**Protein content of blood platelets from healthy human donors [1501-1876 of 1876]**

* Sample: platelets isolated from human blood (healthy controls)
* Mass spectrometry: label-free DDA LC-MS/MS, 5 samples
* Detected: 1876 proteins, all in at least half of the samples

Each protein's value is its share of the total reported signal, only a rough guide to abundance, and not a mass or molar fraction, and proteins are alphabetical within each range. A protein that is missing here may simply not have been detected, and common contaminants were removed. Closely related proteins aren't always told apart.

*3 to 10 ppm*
* A1BG
* ABCB6
* ABCF1
* ACSL1
* ACSL3
* ACTR10
* ACTR1B
* ADRM1
* AGT
* AHCYL1
* AHSA1
* AIMP1
* AIP
* AKT1
* ALDH6A1
* AMBP
* AMPD3
* APOC1
* APOC3
* ARAF
* ARHGAP10
* ARHGAP17
* ARL3
* ARMC8
* ARPC1A
* ARPC5L
* ASMTL
* ASPH
* ATG3
* ATP6V1G1
* ATXN10
* BANK1
* BNIP2
* BZW2
* C1orf198
* C4BPA
* CAMK2D
* CAPN2
* CCNY
* CDK5RAP3
* CETP
* CHCHD4
* CHMP5
* CHORDC1
* COPG2
* COPS8
* CPB2
* CRACD
* CRELD1
* CRYZ
* CRYZL1
* CTDSP1
* CTPS2
* CUL3
* DAG1
* DCUN1D1
* DENR
* DIABLO
* DLG1
* DNAJC7
* DNM3
* DOCK10
* DOCK5
* DUSP22
* DYNC1I2
* EHBP1L1
* EIF3CL
* EIF3K
* EIF3M
* EIF4G3
* EIF5
* EML3
* ENOPH1
* EPB41L3
* EPN1
* ETHE1
* EXOC2
* EXOC3L4
* EXOC4
* EXOC5
* EXOC8
* FAF2
* FCN1
* FGD4
* FIBP
* FKBP5
* FN3KRP
* FUT8
* FXR1
* GALNT2
* GAMT
* GAPVD1
* GAS2L1
* GATM
* GLRX
* GLRX5
* GLS
* GMPR2
* GOLIM4
* GORASP2
* GRIPAP1
* GSK3A
* GSK3B
* GSTM5
* GTPBP1
* H1-3
* HLA-A
* HLA-B
* HMGCL
* HTATIP2
* IGF2BP2
* IGKC
* IGKV3-20
* ITGAV
* ITIH1
* JAGN1
* KDELR2
* LAMTOR1
* LANCL2
* LARS1
* LGALS3BP
* LIMD2
* LONP1
* LRRC32
* LRRC8D
* LYPLAL1
* MAN1A1
* MAP1A
* MAP1S
* MAP3K5
* MAPK3
* MBOAT2
* MFN2
* MICU1
* MICU2
* MPC2
* MPI
* MVD
* MYO9B
* NAPG
* NCK1
* NDUFA10
* NDUFS2
* NDUFS7
* NDUFS8
* NECTIN2
* NIBAN1
* NMI
* NT5C2
* NUCB1
* NUDT2
* OPTN
* OSBPL8
* P0DOX8 Immunoglobulin lambda-1 light chain
* P3H1
* PAFAH1B3
* PAWR
* PCK2
* PCYT2
* PEF1
* PFDN5
* PIK3R1
* PIP4K2B
* PLXNB2
* PMM2
* PPA1
* PPID
* PPM1B
* PPME1
* PPP1R12C
* PPP1R14B
* PPP5C
* PSMD4
* PSMD5
* PTPN18
* PTPN7
* PTPRA
* PTPRC
* PUDP
* PURB
* PYM1
* RAB11FIP3
* RAB38
* RAB3GAP2
* RAB4A
* RAB6D
* RABGGTA
* RELCH
* RIN3
* RIPOR3
* RMDN3
* RPLP0
* RRBP1
* SAMM50
* SCRN3
* SELENOF
* SERPIND1
* SH3GLB2
* SIDT1
* SLC27A4
* SMAP1
* SMYD3
* SPCS3
* SRPRB
* ST6GAL1
* STAM
* STAMBP
* STAT5A
* STRN4
* SYPL1
* TBC1D10B
* TDRP
* TFPI
* TIMM44
* TMEM167A
* TMEM9B
* TPST2
* TRIM21
* TSPAN32
* TTC1
* TUBG1
* UACA
* UBE2L6
* UBE3C
* UBL4A
* UBQLN1
* UBR1
* UBXN1
* UCHL5
* UMPS
* UPF1
* UQCRQ
* USP24
* VARS1
* VPS18
* VPS28
* VPS37A
* VTI1B
* YOD1
* ZC3HAV1
* ZC3HAV1L

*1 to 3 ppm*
* ABCB10
* ACOT2
* ADSS2
* AFM
* ALDH4A1
* ANKFY1
* ANO10
* ANP32B
* ANXA1
* AP2A2
* APCS
* APPL1
* ARF1
* ARFGEF2
* ARMCX3
* ARMT1
* BDH1
* C9
* CASP4
* CCDC47
* CERT1
* CLASP1
* COPS7B
* DARS2
* DCTN6
* DIPK2A
* DNAJB6
* DOCK11
* DYNLRB1
* ECPAS
* EIF1AY
* EIF2AK2
* EMC1
* EMC8
* EXOC3
* FAF1
* FAM114A2
* FAM98A
* FER
* FERMT2
* FNTA
* GAK
* GALNT1
* GLG1
* GMPS
* GNAS
* GNPAT
* GSTM4
* GSTT1
* HBD
* HERC4
* HGD
* HIBADH
* HTRA2
* IAH1
* IKBKG
* INPPL1
* IRAG2
* ITPA
* JPT2
* KDELR1
* KIF13B
* KPNA1
* L3HYPDH
* LAMA4
* LAMC1
* MAP2K4
* MAT2A
* MMS19
* MPRIP
* MT-ND4
* MYL12A
* MYL12B
* NAA10
* NAGK
* NFKB1
* NQO2
* PAAF1
* PARD3
* PARP9
* PARVG
* PCCB
* PGP
* PI4KA
* PIK3CG
* PITPNM2
* PLSCR1
* PLXNB3
* PON1
* PPOX
* PRXL2B
* PTCD3
* RAB11A
* RAB4B
* RABL6
* RALA
* RILPL2
* RNASEL
* SCARF1
* SEMA4D
* SERPINF2
* SFXN1
* SNX17
* STAM2
* TBC1D23
* TIMM50
* TMEM164
* TNFAIP8L2
* TNPO2
* TOMM40
* TPD52
* TRAFD1
* TTC27
* TUBB6
* VEGFC
* VPS33A
* VPS52
* WDR37

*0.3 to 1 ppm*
* ACADS
* ARL6IP1
* CARMIL1
* CARS2
* GSTM1
* IGHG4
* IGKV4-1
* KPNA6
* LAMB1
* PZP
* RCN2
* REXO2
* SAMD14
* SLC27A3
* TEC
* VPS37B
* VPS51